Proteome of hippocampal microglia from wild-type male mice [1-288 of 3178]

Microglia were isolated from the hippocampus of wild-type male mice and profiled by label-free mass spectrometry. They served as controls in work on mice lacking neuroligin-4, a synaptic adhesion protein whose loss is associated with autism spectrum disorder. Microglia are the brain's resident immune cells and take part in pruning and refining synapses.

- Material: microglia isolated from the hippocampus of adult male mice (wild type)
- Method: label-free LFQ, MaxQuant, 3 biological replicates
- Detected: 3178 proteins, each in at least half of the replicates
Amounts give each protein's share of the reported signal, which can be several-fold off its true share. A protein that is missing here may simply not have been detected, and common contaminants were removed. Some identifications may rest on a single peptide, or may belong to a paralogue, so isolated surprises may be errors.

Symbol	Protein name	Amount (%)	Found in
H4c1	Histone H4	1.4	3/3
Cltc	Clathrin heavy chain 1	1.3	3/3
Actg1	Actin, cytoplasmic 2	1.3	3/3
Psap	Prosaposin	1.2	3/3
Hspa8	Heat shock cognate 71 kDa protein	1	3/3
Pdia3	Protein disulfide-isomerase A3	0.92	3/3
Eno1	Alpha-enolase	0.9	3/3
Atp5f1b	ATP synthase F(1) complex catalytic subunit beta, mitochondrial	0.85	3/3
Hist1h2ap/Hist1h2ao/Hist1h2an/…	Histone H2A type 1-P	0.8	3/3
H2bc4/H2bc9/H2bc18/…	Histone H2B type 1-C/E/G	0.8	3/3
Atp5f1a	ATP synthase F(1) complex subunit alpha, mitochondrial	0.72	3/3
Ckb	Creatine kinase B-type	0.71	3/3
Mdh2	Malate dehydrogenase, mitochondrial	0.7	3/3
Hsp90b1	Endoplasmin	0.69	3/3
Gdi2	Rab GDP dissociation inhibitor beta	0.68	3/3
Myh9	Myosin-9	0.68	3/3
Ywhae	14-3-3 protein epsilon	0.66	3/3
Pkm	Pyruvate kinase PKM	0.66	3/3
Eef1a1	Elongation factor 1-alpha 1	0.65	3/3
Hspa5	Endoplasmic reticulum chaperone BiP	0.62	3/3
Anxa3	Annexin A3	0.59	3/3
Hsp90ab1	Heat shock protein HSP 90-beta	0.59	3/3
Atp1a1	Sodium/potassium-transporting ATPase subunit alpha-1	0.58	3/3
Ctsd	Cathepsin D	0.58	3/3
Aco2	Aconitate hydratase, mitochondrial	0.57	3/3
Lcp1	Plastin-2	0.56	3/3
H3c2	Histone H3.2	0.56	3/3
Ywhaz	14-3-3 protein zeta/delta	0.55	3/3
Tln1	Talin-1	0.54	3/3
Vcp	Transitional endoplasmic reticulum ATPase	0.5	3/3
Calr	Calreticulin	0.47	3/3
Hexb	Beta-hexosaminidase subunit beta	0.46	3/3
Eef2	Elongation factor 2	0.46	3/3
Hnrnpk	Heterogeneous nuclear ribonucleoprotein K	0.45	3/3
Actn4	Alpha-actinin-4	0.44	3/3
Msn	Moesin	0.44	3/3
Cap1	Adenylyl cyclase-associated protein 1	0.43	3/3
Tubb4b	Tubulin beta-4B chain	0.41	3/3
Hnrnpa2b1	Heterogeneous nuclear ribonucleoproteins A2/B1	0.4	3/3
Hnrnpa3	Heterogeneous nuclear ribonucleoprotein A3	0.4	3/3
Gpi	Glucose-6-phosphate isomerase	0.39	3/3
Aldh2	Aldehyde dehydrogenase, mitochondrial	0.37	3/3
Sptan1	Spectrin alpha chain, non-erythrocytic 1	0.35	3/3
Hmgb1	High mobility group protein B1	0.35	3/3
Prdx1	Peroxiredoxin-1	0.34	3/3
Ppia	Peptidyl-prolyl cis-trans isomerase A	0.34	3/3
Lmnb1	Lamin-B1	0.33	3/3
Tuba1b	Tubulin alpha-1B chain	0.32	3/3
Prdx5	Peroxiredoxin-5, mitochondrial	0.32	3/3
H3c1	Histone H3.1	0.32	3/3
Cndp2	Cytosolic non-specific dipeptidase	0.32	3/3
Vim	Vimentin	0.31	3/3
Aldoa	Fructose-bisphosphate aldolase A	0.29	3/3
Hsp90aa1	Heat shock protein HSP 90-alpha	0.28	3/3
Pnp	Purine nucleoside phosphorylase	0.28	3/3
P4hb	Protein disulfide-isomerase	0.28	3/3
Sptbn1	Spectrin beta chain, non-erythrocytic 1	0.28	3/3
Ncl	Nucleolin	0.26	3/3
Taldo1	Transaldolase	0.26	3/3
Myl6	Myosin light polypeptide 6	0.25	3/3
Ptbp1	Polypyrimidine tract-binding protein 1	0.25	3/3
H1-2	Histone H1.2	0.25	3/3
Asah1	Acid ceramidase	0.25	3/3
Tpi1	Triosephosphate isomerase	0.24	3/3
Idh2	Isocitrate dehydrogenase [NADP], mitochondrial	0.24	3/3
Hadha	Trifunctional enzyme subunit alpha, mitochondrial	0.24	3/3
Ldhb	L-lactate dehydrogenase B chain	0.24	3/3
Sod1	Superoxide dismutase [Cu-Zn]	0.24	3/3
Ttr	Transthyretin	0.23	3/3
Uba1	Ubiquitin-like modifier-activating enzyme 1	0.23	3/3
Tpm3	Tropomyosin alpha-3 chain	0.22	3/3
Arsb	Arylsulfatase B	0.22	3/3
Dpysl2	Dihydropyrimidinase-related protein 2	0.22	3/3
Pgk1	Phosphoglycerate kinase 1	0.22	3/3
Hnrnpu	Heterogeneous nuclear ribonucleoprotein U	0.22	3/3
Atp1b1	Sodium/potassium-transporting ATPase subunit beta-1	0.22	3/3
Ctsb	Cathepsin B	0.22	3/3
Cotl1	Coactosin-like protein	0.21	3/3
Myh11	Myosin-11	0.21	3/3
Idh3a	Isocitrate dehydrogenase [NAD] subunit alpha, mitochondrial	0.21	3/3
Ezr	Ezrin	0.21	3/3
Epdr1	Mammalian ependymin-related protein 1	0.21	3/3
Hspd1	60 kDa heat shock protein, mitochondrial	0.2	3/3
Cfl1	Cofilin-1	0.2	3/3
Ywhah	14-3-3 protein eta	0.2	3/3
Kpnb1	Importin subunit beta-1	0.2	3/3
Pdia4	Protein disulfide-isomerase A4	0.2	3/3
Hk1	Hexokinase-1	0.2	3/3
Slc25a4	ADP/ATP translocase 1	0.2	3/3
Hnrnpf	Heterogeneous nuclear ribonucleoprotein F	0.2	3/3
Ppt1	Palmitoyl-protein thioesterase 1	0.19	3/3
Gnai2	Guanine nucleotide-binding protein G(i) subunit alpha-2	0.19	3/3
Dync1h1	Cytoplasmic dynein 1 heavy chain 1	0.19	3/3
Coro1a	Coronin-1A	0.19	3/3
Nme2	Nucleoside diphosphate kinase B	0.19	3/3
Pebp1	Phosphatidylethanolamine-binding protein 1	0.19	3/3
Hnrnpd	Heterogeneous nuclear ribonucleoprotein D0	0.19	3/3
Cox5a	Cytochrome c oxidase subunit 5A, mitochondrial	0.18	3/3
Arhgdia	Rho GDP-dissociation inhibitor 1	0.18	3/3
Anxa5	Annexin A5	0.18	3/3
Pdia6	Protein disulfide-isomerase A6	0.18	3/3
Canx	Calnexin	0.18	3/3
Anxa6	Annexin A6	0.18	3/3
Flna	Filamin-A	0.18	3/3
Numa1	Nuclear mitotic apparatus protein 1	0.18	3/3
Calm3/Calm2/Calm1/…	Calmodulin-3	0.17	3/3
Gapdh	Glyceraldehyde-3-phosphate dehydrogenase	0.17	3/3
Slc12a2	Solute carrier family 12 member 2	0.17	3/3
Bin1	Myc box-dependent-interacting protein 1	0.17	3/3
Hnrnpa1	Heterogeneous nuclear ribonucleoprotein A1	0.17	3/3
Plec	Plectin	0.17	3/3
Akr1b1	Aldo-keto reductase family 1 member B1	0.17	3/3
Npm1	Nucleophosmin	0.17	3/3
Glud1	Glutamate dehydrogenase 1, mitochondrial	0.17	3/3
Macroh2a1	Core histone macro-H2A.1	0.17	3/3
Ddx39b	Spliceosome RNA helicase Ddx39b	0.17	3/3
Hnrnpl	Heterogeneous nuclear ribonucleoprotein L	0.17	3/3
Uqcrc1	Cytochrome b-c1 complex subunit 1, mitochondrial	0.16	3/3
Ywhag	14-3-3 protein gamma	0.16	3/3
Sfpq	Splicing factor, proline- and glutamine-rich	0.16	3/3
Got2	Aspartate aminotransferase, mitochondrial	0.16	3/3
Ca2	Carbonic anhydrase 2	0.16	3/3
Actr3	Actin-related protein 3	0.16	3/3
Prdx2	Peroxiredoxin-2	0.16	3/3
Ogdh	2-oxoglutarate dehydrogenase complex component E1	0.16	3/3
Rgs10	Regulator of G-protein signaling 10	0.16	3/3
Capzb	F-actin-capping protein subunit beta	0.16	3/3
Snd1	Staphylococcal nuclease domain-containing protein 1	0.16	3/3
Ywhaq	14-3-3 protein theta	0.16	3/3
Acaa2	3-ketoacyl-CoA thiolase, mitochondrial	0.16	3/3
Capza2	F-actin-capping protein subunit alpha-2	0.16	3/3
Kctd12	BTB/POZ domain-containing protein KCTD12	0.16	3/3
Actc1/Acta1	Actin, alpha cardiac muscle 1	0.15	3/3
Atp5pd	ATP synthase peripheral stalk subunit d, mitochondrial	0.15	3/3
Rpsa	Small ribosomal subunit protein uS2	0.15	3/3
Cyrib	CYFIP-related Rac1 interactor B	0.15	3/3
Hnrnpc	Heterogeneous nuclear ribonucleoproteins C1/C2	0.15	3/3
Ptgs1	Prostaglandin G/H synthase 1	0.14	3/3
Ywhab	14-3-3 protein beta/alpha	0.14	3/3
Lmnb2	Lamin-B2	0.14	3/3
Hbb-b1	Hemoglobin subunit beta-1	0.14	3/3
Grn	Progranulin	0.14	3/3
Rrbp1	Ribosome-binding protein 1	0.14	3/3
Itgam	Integrin alpha-M	0.14	3/3
Etfa	Electron transfer flavoprotein subunit alpha, mitochondrial	0.14	3/3
Hspa9	Stress-70 protein, mitochondrial	0.14	3/3
Ap1b1	AP-1 complex subunit beta-1	0.14	3/3
Ppp1ca	Serine/threonine-protein phosphatase PP1-alpha catalytic subunit	0.14	3/3
Dbi	Acyl-CoA-binding protein	0.14	3/3
Clic6	Chloride intracellular channel protein 6	0.14	3/3
Vcl	Vinculin	0.14	3/3
Cryl1	Lambda-crystallin homolog	0.14	3/3
Rab14	Ras-related protein Rab-14	0.14	3/3
Dock2	Dedicator of cytokinesis protein 2	0.13	3/3
Lmna	Prelamin-A/C	0.13	3/3
Vwa5a	von Willebrand factor A domain-containing protein 5A	0.13	3/3
Sdha	Succinate dehydrogenase [ubiquinone] flavoprotein subunit, mitochondrial	0.13	3/3
Tpp1	Tripeptidyl-peptidase 1	0.13	3/3
Atp2b3	Calcium-transporting ATPase	0.13	3/3
Mif	Macrophage migration inhibitory factor	0.13	3/3
Ddx5	Probable ATP-dependent RNA helicase DDX5	0.13	3/3
Pabpc1	Polyadenylate-binding protein 1	0.13	3/3
Fscn1	Fascin	0.13	3/3
Pgam1	Phosphoglycerate mutase 1	0.13	3/3
Psme1	Proteasome activator complex subunit 1	0.12	3/3
Ahcy	Adenosylhomocysteinase	0.12	3/3
Macf1	Microtubule-actin cross-linking factor 1, isoforms 1/2/3/4	0.12	3/3
Anp32a	Acidic leucine-rich nuclear phosphoprotein 32 family member A	0.12	3/3
Acad8	Isobutyryl-CoA dehydrogenase, mitochondrial	0.12	3/3
Cs	Citrate synthase, mitochondrial	0.12	3/3
Ganab	Neutral alpha-glucosidase AB	0.12	3/3
Hnrnpul2	Heterogeneous nuclear ribonucleoprotein U-like protein 2	0.12	3/3
Wdr1	WD repeat-containing protein 1	0.12	3/3
Efhd2	EF-hand domain-containing protein D2	0.12	3/3
Gdi1	Rab GDP dissociation inhibitor alpha	0.12	3/3
Dhx9	ATP-dependent RNA helicase A	0.12	3/3
Cox6b1	Cytochrome c oxidase subunit 6B1	0.12	3/3
Cyfip1	Cytoplasmic FMR1-interacting protein 1	0.12	3/3
Hspe1	10 kDa heat shock protein, mitochondrial	0.12	3/3
H1-4	Histone H1.4	0.11	2/3
Gstp1/Gstp2	Glutathione S-transferase P 1	0.11	3/3
Hnrnpm	Heterogeneous nuclear ribonucleoprotein M	0.11	3/3
Myl12b	Myosin regulatory light chain 12B	0.11	3/3
St13	Hsc70-interacting protein	0.11	3/3
Got1	Aspartate aminotransferase, cytoplasmic	0.11	3/3
Actn1	Alpha-actinin-1	0.11	3/3
Set	Protein SET	0.11	3/3
Arf1/Arf3	ADP-ribosylation factor 1	0.11	3/3
Rab1a	small monomeric GTPase	0.11	3/3
Stip1	Stress-induced-phosphoprotein 1	0.11	3/3
Ap2a2	AP-2 complex subunit alpha-2	0.11	3/3
Uggt1	UDP-glucose:glycoprotein glucosyltransferase 1	0.11	3/3
Arpc2	Actin-related protein 2/3 complex subunit 2	0.11	3/3
Lamc1	Laminin subunit gamma-1	0.11	3/3
Hnrnpr	Heterogeneous nuclear ribonucleoprotein Q	0.1	3/3
Dstn	Destrin	0.1	3/3
F13a1	Coagulation factor XIII A chain	0.1	3/3
Enpp2	Autotaxin	0.1	3/3
Clic1	Chloride intracellular channel protein 1	0.1	3/3
Rab11b	Ras-related protein Rab-11B	0.1	3/3
Pcbp1	Poly(rC)-binding protein 1	0.099	3/3
Hnrnph1	Heterogeneous nuclear ribonucleoprotein H	0.099	3/3
Uqcrc2	Cytochrome b-c1 complex subunit 2, mitochondrial	0.099	3/3
Prpf8	Pre-mRNA-processing-splicing factor 8	0.099	3/3
Hprt1	Hypoxanthine-guanine phosphoribosyltransferase	0.099	3/3
Gstm1	Glutathione S-transferase Mu 1	0.099	3/3
Ahcyl1	S-adenosylhomocysteine hydrolase-like protein 1	0.098	3/3
Srsf3	Serine/arginine-rich splicing factor 3	0.097	3/3
Mdh1	Malate dehydrogenase, cytoplasmic	0.097	3/3
Vdac1	Non-selective voltage-gated ion channel VDAC1	0.097	3/3
Hspa4	Heat shock 70 kDa protein 4	0.097	3/3
Immt	MICOS complex subunit Mic60	0.097	3/3
Rps27a	Ubiquitin-ribosomal protein eS31 fusion protein	0.095	3/3
Folr1	Folate receptor alpha	0.095	3/3
Eif4a1	Eukaryotic initiation factor 4A-I	0.094	3/3
Rap1b	Ras-related protein Rap-1b	0.093	3/3
Rpn1	Dolichyl-diphosphooligosaccharide--protein glycosyltransferase subunit 1	0.093	3/3
Glo1	Lactoylglutathione lyase	0.092	3/3
Ctsz	Cathepsin Z	0.091	3/3
Cct2	T-complex protein 1 subunit beta	0.091	3/3
Plek	Pleckstrin	0.091	3/3
Pc	Pyruvate carboxylase, mitochondrial	0.091	3/3
Abat	4-aminobutyrate aminotransferase, mitochondrial	0.09	3/3
Hadh	Hydroxyacyl-coenzyme A dehydrogenase, mitochondrial	0.09	3/3
Acads	Short-chain specific acyl-CoA dehydrogenase, mitochondrial	0.09	3/3
Tardbp	TAR DNA-binding protein 43	0.09	3/3
Actr2	Actin-related protein 2	0.09	3/3
Ndufs1	NADH-ubiquinone oxidoreductase 75 kDa subunit, mitochondrial	0.089	3/3
Tpr	Nucleoprotein TPR	0.088	3/3
Dlst	Dihydrolipoyllysine-residue succinyltransferase component of 2-oxoglutarate dehydrogenase complex, mitochondrial	0.088	3/3
Hadhb	Trifunctional enzyme subunit beta, mitochondrial	0.088	3/3
Oxct1	Succinyl-CoA:3-ketoacid coenzyme A transferase 1, mitochondrial	0.088	3/3
Iqgap1	Ras GTPase-activating-like protein IQGAP1	0.088	3/3
Cycs	Cytochrome c, somatic	0.088	3/3
Ldha	L-lactate dehydrogenase A chain	0.087	3/3
Rab7a	Ras-related protein Rab-7a	0.087	3/3
Acadl	Long-chain specific acyl-CoA dehydrogenase, mitochondrial	0.086	3/3
Gnb2	Guanine nucleotide-binding protein G(I)/G(S)/G(T) subunit beta-2	0.086	3/3
Esd	S-formylglutathione hydrolase	0.085	3/3
Clta	Clathrin light chain A	0.085	3/3
Fus	RNA-binding protein FUS	0.085	3/3
Ppp2r1a	Serine/threonine-protein phosphatase 2A 65 kDa regulatory subunit A alpha isoform	0.084	3/3
Elmo1	Engulfment and cell motility protein 1	0.084	3/3
Ap2b1	AP-2 complex subunit beta	0.084	3/3
Eef1d	Elongation factor 1-delta	0.084	3/3
Elavl1	ELAV-like protein 1	0.083	3/3
Aldh7a1	Alpha-aminoadipic semialdehyde dehydrogenase	0.083	3/3
Pdcd6ip	Programmed cell death 6-interacting protein	0.083	3/3
Naga	Alpha-N-acetylgalactosaminidase	0.082	3/3
Mtpn	Myotrophin	0.082	3/3
Slc4a10	Sodium-driven chloride bicarbonate exchanger	0.082	3/3
Tubb5	Tubulin beta-5 chain	0.081	3/3
H1-0	Histone H1.0	0.081	3/3
Arhgdib	Rho GDP-dissociation inhibitor 2	0.081	3/3
Lgmn	Legumain	0.081	3/3
Prdx3	Thioredoxin-dependent peroxide reductase, mitochondrial	0.081	3/3
Pgd	6-phosphogluconate dehydrogenase, decarboxylating	0.08	3/3
Srsf7	Serine/arginine-rich splicing factor 7	0.08	3/3
Vat1l	Synaptic vesicle membrane protein VAT-1 homolog-like	0.08	3/3
Psma5	Proteasome subunit alpha type-5	0.079	3/3
Ctss	Cathepsin S	0.079	3/3
Flnb	Filamin-B	0.079	3/3
Nono	Non-POU domain-containing octamer-binding protein	0.079	3/3
Erp29	Endoplasmic reticulum resident protein 29	0.079	3/3
Sf3b3	Splicing factor 3B subunit 3	0.078	3/3
Hba	Hemoglobin subunit alpha	0.078	3/3
Arsa	Arylsulfatase A	0.078	3/3
Ddb1	DNA damage-binding protein 1	0.078	3/3
Hyou1	Hypoxia up-regulated protein 1	0.077	3/3
Lamb2	Laminin subunit beta-2	0.077	3/3
Ivd	Isovaleryl-CoA dehydrogenase, mitochondrial	0.077	3/3
Glul	Glutamine synthetase	0.076	3/3
Aldh6a1	Methylmalonate-semialdehyde/malonate-semialdehyde dehydrogenase [acylating], mitochondrial	0.076	3/3
Pygb	Glycogen phosphorylase, brain form	0.076	3/3
Ndufa10	NADH dehydrogenase [ubiquinone] 1 alpha subcomplex subunit 10, mitochondrial	0.076	3/3
Echs1	Enoyl-CoA hydratase, mitochondrial	0.075	3/3
Rap1gds1	Rap1 GTPase-GDP dissociation stimulator 1	0.075	3/3
Smc1a	Structural maintenance of chromosomes protein 1A	0.075	3/3
Ppib	Peptidyl-prolyl cis-trans isomerase B	0.075	3/3
Rpl5	Large ribosomal subunit protein uL18	0.074	3/3
Cox4i1	Cytochrome c oxidase subunit 4 isoform 1, mitochondrial	0.074	3/3
Rnh1	Ribonuclease inhibitor	0.074	3/3
Rhoa	Transforming protein RhoA	0.074	3/3
Hsd17b4	Peroxisomal multifunctional enzyme type 2	0.074	3/3
Atp2a2	Sarcoplasmic/endoplasmic reticulum calcium ATPase 2	0.074	3/3
H1-5	Histone H1.5	0.074	3/3
Phb1	Prohibitin 1	0.074	3/3
Crybb1	Beta-crystallin B1	0.073	3/3

The most abundant proteins include histones, cytoskeletal and chaperone proteins, and lysosomal components such as prosaposin, cathepsin D and beta-hexosaminidase subunit beta, which are characteristic of microglia. Plastin-2, an actin-bundling protein characteristic of immune cells, supports the immune identity of the isolate. Creatine kinase B and non-erythroid spectrin are prominent in neural tissue, so some material from neighbouring brain cells may be present.